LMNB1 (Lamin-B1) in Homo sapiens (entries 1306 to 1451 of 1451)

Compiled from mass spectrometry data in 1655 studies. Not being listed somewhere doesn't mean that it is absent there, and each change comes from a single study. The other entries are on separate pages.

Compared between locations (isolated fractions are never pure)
* primary adipocytes vs stromal vascular fraction [Homo sapiens]: 27x lower (n=7)
* blood outgrowth endothelial cells vs umbilical vein endothelial cells, both untreated [Homo sapiens]: 1.7x lower (n=3)
* CAF secretome vs colorectal cancer cell secretome [Homo sapiens culture medium]: 1.8x lower (n=9)
* nucleus vs cytosol, resting cells [Homo sapiens CD4+ T cells]: 11x higher (n=3)
* CD8+ T cells vs B cells [Homo sapiens]: 1.6x lower (n=4)
* crus II vs lobules I-IV [Homo sapiens]: 2.8x higher (n=5, technical repeats)
* isolated cerebral vessels vs bulk cortical tissue [cortical brain tissue of healthy adult humans]: 2.9x higher (n=4)
* nucleus vs cytoplasm in mock-infected cells [Homo sapiens cultured cells]: 210x higher (n=4)
* supermeres vs extracellular vesicle pellet, 2D culture [conditioned medium of human DiFi colorectal cancer cells]: 29x higher (n=3)
* supermeres vs extracellular vesicle pellet, 3D culture [conditioned medium of human DiFi colorectal cancer cells]: 10x higher (n=3)
* embryonic stem cells vs foreskin fibroblasts [Homo sapiens]: 2.2x higher (n=3)
* FOXJ1-positive vs FOXJ1-negative epithelium [laser-microdissected epithelial cells from human fallopian tube lesions and high-grade serous carcinoma]: 1.9x lower (n=25)
* fibroblasts vs iPSCs [Homo sapiens]: 1.6x lower (n=3)
* foreskin fibroblasts vs H9 embryonic stem cells [Homo sapiens]: 1.6x lower (n=3)
* foreskin fibroblasts vs HS980 embryonic stem cells [Homo sapiens]: 1.8x lower (n=3)
* nuclear vs cytoplasmic fraction, mock-infected [Homo sapiens foreskin fibroblasts]: 370x higher (n=3)
* plasma membrane vs whole cell lysate [Homo sapiens HEK293 cells]: 5.8x lower (n=3)
* nuclear fraction vs cytoplasmic fraction [Homo sapiens HEK293F cells]: 140x higher (n=4)
* microsomes vs cell lysate [human HEK293T cells expressing cleavable epitope-tagged REEP5]: 2.5x higher (n=3)
* hepatic stellate cells vs hepatocytes [Homo sapiens]: 1.9x lower (n=3)
* HUVECs vs iPSCs [Homo sapiens]: 3.6x lower (n=3)
* neurites vs somata, wild-type ZNF804A [Homo sapiens iPSC-derived cortical neurons]: 2.6x lower (n=5)
* 100,000 g pellet vs 10,000 g pellet [extracellular vesicles from conditioned medium of human Jurkat cells]: 1.9x lower (n=3)
* KURAMOCHI vs OVSAHO cells [Homo sapiens]: 2.2x lower (n=6)
* KURAMOCHI vs NIHOVCAR3 cells [Homo sapiens]: 1.6x lower (n=6)
* KURAMOCHI vs CAOV3 cells [Homo sapiens]: 1.7x lower (n=6)
* CD44-negative GLAST-negative oligodendrocyte-like cells vs CD44-positive GLAST-positive astrocyte-like cells [sorted cells of the IDH1-mutant astrocytoma-derived line LGG275 after growth factor withdrawal]: 1.9x higher (n=3)
* nucleus vs whole cell input [human neural stem cells]: 1.5x higher (n=4)
* nucleus vs cytosol [human neural stem cells]: 9.7x higher (n=4)
* islets vs exocrine tissue, non-pregnant [Homo sapiens]: 1.5x lower (n=6)
* RKO cells vs iPSCs [Homo sapiens]: 1.7x lower (n=3)
* SCC-25 cells vs HSC-6 cells [Homo sapiens]: 2x lower (n=3)
* tumor cell compartment vs stroma compartment, primary tumor [Homo sapiens]: 7.3x higher (n=12)
* spinal cord vs cerebral cortex [formalin-fixed paraffin-embedded mid-gestation human fetal brain tissue (14-16 gestational weeks)]: 3.3x lower (n=6)
* small extracellular vesicles vs cell lysate [human SW480 colorectal cancer cells]: quantified only in SW480 lysate (n=3)
* whole adipose tissue vs stromal vascular fraction [Homo sapiens]: 3.3x lower (n=7)

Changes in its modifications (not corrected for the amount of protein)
* K109 acetylation (P20700): MS-275 (3 µM, 24 h) vs untreated [human HAP1 cells]: 1.3x lower (n=3)
* K123 acetylation (P20700): MS-275 (3 µM, 24 h) vs untreated [human HAP1 cells]: 1.3x lower (n=3)
* K389 ubiquitination (diGly remnant on lysine) (P20700): CCNF knockout vs wild type [human SH-SY5Y cells]: 1.5x higher (n=4)
* K389 GlyGly(K) remnant of ubiquitin and ISG15 conjugation (P20700): ISG15 knockdown vs control [lipid droplets isolated from oleic acid-treated, Mycobacterium tuberculosis-infected human THP-1 macrophages]: 2.2x higher (n=3)
* S13 phosphorylation (P20700): vvDD-IL2 vaccinia virus infection vs mock [human PANC-1 pancreatic carcinoma cells]: 1.5x higher (n=4)
* S158 phosphorylation (P20700): MRTX1257 (24 h) vs DMSO [human MIA PaCa-2 pancreatic cancer cells]: 1.7x higher (n=4)
* S158 phosphorylation (P20700): cisplatin for 24 h vs untreated, V5-CT45 cells [human OVCAR5 ovarian cancer cells]: quantified only in CT45 untreated (n=4)
* S200 phosphorylation (P20700): MRTX1257 (24 h) vs DMSO [human MIA PaCa-2 pancreatic cancer cells]: 3.1x higher (n=4)
* S210 phosphorylation (P20700): 4 days vs 0 min of differentiation [human pluripotent stem cells differentiating into cerebral organoids]: 2x higher (n=4)
* S210 phosphorylation (P20700): 8 days vs 0 min of differentiation [human pluripotent stem cells differentiating into cerebral organoids]: 1.8x higher (n=4)
* S210 phosphorylation (P20700): LB-100 (4 µM, 12 h) vs untreated [human SW-480 colorectal adenocarcinoma cells]: 1.7x higher (n=4)
* S23 phosphorylation (P20700): hypoxia and glucose deprivation vs normoxia and glucose-replete [human 5637 bladder cancer cells]: 7.2x lower (n=3)
* S23 phosphorylation (P20700): HBSS starvation (1 h) vs fed DMEM [human A549 cells]: 1.6x lower (n=6)
* S23 phosphorylation (P20700): ionizing irradiation vs not irradiated, RICTOR knockdown [human ACHN kidney cancer cells with RICTOR shRNA]: 5.2x lower (n=4)
* S23 phosphorylation (P20700): vincristine vs untreated [human BE(2)-C MYCN-amplified neuroblastoma cells]: 5.5x higher (n=3)
* S23 phosphorylation (P20700): 30 min anti-IgM stimulation vs unstimulated, both with DMSO solvent [human BL-2 Burkitt lymphoma cells]: 1.4x lower (n=2)
* S23 phosphorylation (P20700): 10% serum (10 min) vs untreated [human cardiac myocytes (HCM) in culture]: 1.8x higher (n=4)
* S23 phosphorylation (P20700): orthochromatic stage vs polychromatophilic stage [FACS-sorted erythroid cells from in vitro differentiation of human CD34+ hematopoietic stem and progenitor cells]: 6x lower (n=4)
* S23 phosphorylation (P20700): MRTX1257 (24 h) vs DMSO [human NCI-H358 lung cancer cells]: 1.9x lower (n=4)
* S23 phosphorylation (P20700): MRTX1257 (72 h) vs DMSO [human NCI-H358 lung cancer cells]: 1.7x higher (n=4)
* S23 phosphorylation (P20700): Salmonella infection (30 min) vs uninfected [human HCT116 cells]: 1.9x lower (n=3)
* S23 phosphorylation (P20700): Salmonella infection (2 h) vs uninfected [human HCT116 cells]: 2.3x lower (n=3)
* S23 phosphorylation (P20700): DYRK1B-SFB overexpression (doxycycline, 36 h) vs DYRK1B control line [human RPE1 epithelial cells]: 1.8x lower (n=2)
* S23 phosphorylation (P20700): DYRK1A(WT)-SFB overexpression vs parental [human RPE-1 retinal pigment epithelial cells]: 2.3x lower (n=4)
* S23 phosphorylation (P20700): kinase-dead DYRK1A(K188R)-SFB vs wild-type DYRK1A-SFB overexpression [human RPE-1 retinal pigment epithelial cells]: 2.2x higher (n=4)
* S23 phosphorylation (P20700): differentiated adipocytes (solvent) vs preadipocytes [differentiated human SGBS adipocytes at day 12 vs human SGBS preadipocytes]: quantified only in preadipocytes (n=4)
* S23 phosphorylation (P20700): SCF (8 min) vs untreated [human skin-derived mast cells cultured from skin]: 1.7x higher (n=3)
* S23 phosphorylation (P20700): SCF (30 min) vs untreated [human skin-derived mast cells cultured from skin]: 2.9x higher (n=3)
* S23 phosphorylation (P20700): SCF (8 min) vs untreated [human skin-derived mast cells cultured from foreskin tissue]: 1.7x higher (n=3)
* S23 phosphorylation (P20700): SCF (30 min) vs untreated [human skin-derived mast cells cultured from foreskin tissue]: 2.9x higher (n=3)
* S23 phosphorylation (P20700): MRTX1257 (24 h) vs DMSO [human SW837 colorectal cancer cells]: 1.5x lower (n=4)
* S23 phosphorylation (P20700): MRTX1257 (72 h) vs DMSO [human SW837 colorectal cancer cells]: 1.3x lower (n=4)
* S23 phosphorylation (P20700): 10 µM ALGERNON (72 h) vs untreated [human U251 glioblastoma cells]: 1.9x higher (n=4)
* S23 phosphorylation (P20700): ETC-159 (56 h) vs vehicle [orthotopic xenograft tumours of human HPAF-II pancreatic cancer cells in NSG mice]: 5.1x lower (n=5)
* S232 phosphorylation (P20700): 30 min anti-IgM stimulation vs unstimulated, both with DMSO solvent [human BL-2 Burkitt lymphoma cells]: 1.5x higher (n=2)
* S284 phosphorylation (P20700): 30 min anti-IgM stimulation vs unstimulated, both with DMSO solvent [human BL-2 Burkitt lymphoma cells]: 1.5x lower (n=2)
* S284 phosphorylation (P20700): orthochromatic stage vs polychromatophilic stage [FACS-sorted erythroid cells from in vitro differentiation of human CD34+ hematopoietic stem and progenitor cells]: 2.4x lower (n=4)
* S284 phosphorylation (P20700): 10% serum (10 min) vs untreated [human HaCaT cells]: 36x higher (n=4)
* S375 phosphorylation (P20700): DYRK1B-SFB overexpression (doxycycline, 36 h) vs DYRK1B control line [human RPE1 epithelial cells]: 1.6x higher (n=2)
* S375 phosphorylation (P20700): 4 days vs 0 min of differentiation [human pluripotent stem cells differentiating into cerebral organoids]: 1.9x higher (n=4)
* S375 phosphorylation (P20700): 8 days vs 0 min of differentiation [human pluripotent stem cells differentiating into cerebral organoids]: 2.7x higher (n=4)
* S391 phosphorylation (P20700): activation for 6 h vs unstimulated [human Jurkat T cells]: 1.6x higher (n=3)
* S391 phosphorylation (P20700): activation for 18 h vs unstimulated [human Jurkat T cells]: 1.6x higher (n=3)
* S391 phosphorylation (P20700): cisplatin for 24 h vs untreated, V5 control cells [human OVCAR5 ovarian cancer cells]: 1.5x higher (n=4)
* S391 phosphorylation (P20700): cisplatin for 24 h vs untreated, V5-CT45 cells [human OVCAR5 ovarian cancer cells]: 1.8x higher (n=4)
* S391 phosphorylation (P20700): vvDD-IL2 vaccinia virus infection vs mock [human PANC-1 pancreatic carcinoma cells]: 1.4x lower (n=4)
* S391 phosphorylation (P20700): copanlisib plus subasumstat (24 h) vs vehicle control (24 h) [human pancreatic ductal adenocarcinoma cells]: 1.7x lower (n=3)
* S391 phosphorylation (P20700): DYRK1A(WT)-SFB overexpression vs parental [human RPE-1 retinal pigment epithelial cells]: 2.4x lower (n=4)
* S391 phosphorylation (P20700): kinase-dead DYRK1A(K188R)-SFB vs wild-type DYRK1A-SFB overexpression [human RPE-1 retinal pigment epithelial cells]: 2.2x higher (n=4)
* S391 phosphorylation (P20700): ETC-159 (56 h) vs vehicle [orthotopic xenograft tumours of human HPAF-II pancreatic cancer cells in NSG mice]: 4.2x lower (n=5)
* S393 phosphorylation (P20700): activation for 18 h vs unstimulated [human Jurkat T cells]: 1.5x higher (n=3)
* S393 phosphorylation (P20700): vvDD-IL2 vaccinia virus infection vs mock [human PANC-1 pancreatic carcinoma cells]: 1.5x lower (n=4)
* S393 phosphorylation (P20700): DYRK1A(WT)-SFB overexpression vs parental [human RPE-1 retinal pigment epithelial cells]: 2.3x lower (n=4)
* S393 phosphorylation (P20700): kinase-dead DYRK1A(K188R)-SFB vs wild-type DYRK1A-SFB overexpression [human RPE-1 retinal pigment epithelial cells]: 2x higher (n=4)
* S393 phosphorylation (P20700): ETC-159 (56 h) vs vehicle [orthotopic xenograft tumours of human HPAF-II pancreatic cancer cells in NSG mice]: 4.2x lower (n=5)
* S395 phosphorylation (P20700): copanlisib (24 h) vs vehicle control (24 h) [human pancreatic ductal adenocarcinoma cells]: 1.8x lower (n=3)
* S395 phosphorylation (P20700): copanlisib plus subasumstat (24 h) vs vehicle control (24 h) [human pancreatic ductal adenocarcinoma cells]: 1.9x lower (n=3)
* S404 phosphorylation (P20700): Salmonella infection (30 min) vs uninfected [human HCT116 cells]: 1.7x higher (n=3)
* S404 phosphorylation (P20700): Salmonella infection for 2 h vs 30 min [human HCT116 cells]: 1.5x lower (n=3)
* S404 phosphorylation (P20700): FGF4 (1 h) vs untreated [human MCF-7 breast cancer cells]: 2.3x higher (n=3)
* S404 phosphorylation (P20700): 8 days vs 0 min of differentiation [human pluripotent stem cells differentiating into cerebral organoids]: 2.4x higher (n=4)
* S404 phosphorylation (P20700): soluble Siglec-9 glycopolypeptide vs vehicle, both with LPS for 5 min [CMAS knockout THP-1 macrophages stimulated with LPS]: 1.7x lower (n=3)
* S404 phosphorylation (P20700): lipid-tethered Siglec-9 glycopolypeptide vs vehicle, both with LPS for 5 min [CMAS knockout THP-1 macrophages stimulated with LPS]: 1.8x lower (n=3)
* S404 and/or S406 phosphorylation (P20700): okadaic acid vs untreated [human retinal pigment epithelial cells]: 3.2x higher (n=3)
* S405 phosphorylation (P20700): hypoxia and glucose deprivation vs normoxia and glucose-replete [human 5637 bladder cancer cells]: 2.6x lower (n=3)
* S406 phosphorylation (P20700): Salmonella infection (30 min) vs uninfected [human HCT116 cells]: 1.8x higher (n=3)
* S406 phosphorylation (P20700): Salmonella infection for 2 h vs 30 min [human HCT116 cells]: 1.7x lower (n=3)
* S408 phosphorylation (P20700): hypoxia and glucose deprivation vs normoxia and glucose-replete [human 5637 bladder cancer cells]: 2.6x lower (n=3)
* S408 phosphorylation (P20700): Salmonella infection (30 min) vs uninfected [human HCT116 cells]: 1.6x higher (n=3)
* S408 phosphorylation (P20700): Salmonella infection for 2 h vs 30 min [human HCT116 cells]: 1.7x lower (n=3)
* T19 phosphorylation (P20700): ionizing irradiation vs not irradiated, RICTOR knockdown [human ACHN kidney cancer cells with RICTOR shRNA]: 3.6x lower (n=4)
* T19 phosphorylation (P20700): DYRK1A(WT)-SFB overexpression vs parental [human RPE-1 retinal pigment epithelial cells]: 2.3x lower (n=4)
* T19 phosphorylation (P20700): kinase-dead DYRK1A(K188R)-SFB vs wild-type DYRK1A-SFB overexpression [human RPE-1 retinal pigment epithelial cells]: 2.5x higher (n=4)
* T20 phosphorylation (P20700): HBSS starvation (1 h) vs fed DMEM [human A549 cells]: 2.2x lower (n=6)
* T20 phosphorylation (P20700): vincristine vs untreated [human BE(2)-C MYCN-amplified neuroblastoma cells]: 6.1x higher (n=3)
* T20 phosphorylation (P20700): VEGFA (15 min) vs untreated [human coronary artery endothelial cells in culture]: 2.9x higher (n=4)
* T20 phosphorylation (P20700): orthochromatic stage vs polychromatophilic stage [FACS-sorted erythroid cells from in vitro differentiation of human CD34+ hematopoietic stem and progenitor cells]: 5.8x lower (n=4)
* T20 phosphorylation (P20700): MRTX1257 (24 h) vs DMSO [human NCI-H358 lung cancer cells]: 1.5x lower (n=4)
* T20 phosphorylation (P20700): Salmonella infection (30 min) vs uninfected [human HCT116 cells]: 2.2x lower (n=3)
* T20 phosphorylation (P20700): Salmonella infection (2 h) vs uninfected [human HCT116 cells]: 3.1x lower (n=3)
* T20 phosphorylation (P20700): Salmonella infection for 2 h vs 30 min [human HCT116 cells]: 1.6x lower (n=3)
* T20 phosphorylation (P20700): 10% serum (10 min) vs untreated [human HepG2 cells]: 2.6x lower (n=4)
* T20 phosphorylation (P20700): activation for 15 min vs unstimulated [human Jurkat T cells]: 4.8x higher (n=3)
* T20 phosphorylation (P20700): activation for 6 h vs unstimulated [human Jurkat T cells]: 8.8x higher (n=3)
* T20 phosphorylation (P20700): activation for 18 h vs unstimulated [human Jurkat T cells]: 2.3x higher (n=3)
* T20 phosphorylation (P20700): lapatinib (24 h) vs DMSO [human OE19 oesophageal adenocarcinoma cells]: 1.8x lower (n=3)
* T20 phosphorylation (P20700): SCF (8 min) vs untreated [human skin-derived mast cells cultured from skin]: 3.2x higher (n=3)
* T20 phosphorylation (P20700): SCF (30 min) vs untreated [human skin-derived mast cells cultured from skin]: 8x higher (n=3)
* T20 phosphorylation (P20700): SCF (8 min) vs untreated [human skin-derived mast cells cultured from foreskin tissue]: 3.2x higher (n=3)
* T20 phosphorylation (P20700): SCF (30 min) vs untreated [human skin-derived mast cells cultured from foreskin tissue]: 8x higher (n=3)
* T20 phosphorylation (P20700): LB-100 (4 µM, 12 h) vs untreated [human SW-480 colorectal adenocarcinoma cells]: 1.7x higher (n=4)
* T20 phosphorylation (P20700): MRTX1257 (24 h) vs DMSO [human SW837 colorectal cancer cells]: 1.3x lower (n=4)
* T20 phosphorylation (P20700): 10 µM ALGERNON (72 h) vs untreated [human U251 glioblastoma cells]: 2x higher (n=4)
* T20 phosphorylation (P20700): ETC-159 (56 h) vs vehicle [orthotopic xenograft tumours of human HPAF-II pancreatic cancer cells in NSG mice]: 4.8x lower (n=5)
* T20 and/or S23 phosphorylation (P20700): CT45 siRNA vs control siRNA, untreated [human 59M ovarian cancer cells]: 2x higher (n=4)
* T20 and/or S23 phosphorylation (P20700): CT45 siRNA vs control siRNA, carboplatin [human 59M ovarian cancer cells]: 1.8x higher (n=4)
* T20 and/or S23 phosphorylation (P20700): monkeypox virus infection (12 h) vs mock [human foreskin fibroblast HFF-1 cells]: 1.9x lower (n=5)
* T20 and/or S23 phosphorylation (P20700): doxycycline-induced KRAS G12D vs vehicle [human iPSC-derived alveolar epithelial type 2 cells carrying doxycycline-inducible KRAS G12D]: 1.3x lower (n=4)
* T202 phosphorylation (P20700): MRTX1257 (24 h) vs DMSO [human NCI-H358 lung cancer cells]: 1.4x higher (n=4)
* T5 phosphorylation (P20700): HBSS starvation (1 h) vs fed DMEM [human A549 cells]: 2x lower (n=6)
* T5 phosphorylation (P20700): Salmonella infection (30 min) vs uninfected [human HCT116 cells]: 2.5x lower (n=3)
* T5 phosphorylation (P20700): Salmonella infection (2 h) vs uninfected [human HCT116 cells]: 3x lower (n=3)
* T5 phosphorylation (P20700): z-VAD-FMK added to carfilzomib vs carfilzomib alone [human MM.1S multiple myeloma cells]: 2.2x higher (n=3)
* T5 phosphorylation (P20700): cisplatin for 24 h vs untreated, V5 control cells [human OVCAR5 ovarian cancer cells]: 2.1x lower (n=4)
* T575 phosphorylation (P20700): copanlisib plus subasumstat (24 h) vs vehicle control (24 h) [human pancreatic ductal adenocarcinoma cells]: 1.6x higher (n=3)
* T575 phosphorylation (P20700): DYRK1A(WT)-SFB overexpression vs parental [human RPE-1 retinal pigment epithelial cells]: 2.5x lower (n=4)
* T575 phosphorylation (P20700): kinase-dead DYRK1A(K188R)-SFB vs wild-type DYRK1A-SFB overexpression [human RPE-1 retinal pigment epithelial cells]: 2.1x higher (n=4)
* T575 phosphorylation (P20700): differentiated adipocytes (solvent) vs preadipocytes [differentiated human SGBS adipocytes at day 12 vs human SGBS preadipocytes]: 5.7x lower (n=4)
* T575 phosphorylation (P20700): 4 days vs 0 min of differentiation [human pluripotent stem cells differentiating into cerebral organoids]: 1.3x higher (n=4)
* T575 phosphorylation (P20700): 8 days vs 0 min of differentiation [human pluripotent stem cells differentiating into cerebral organoids]: 1.4x higher (n=4)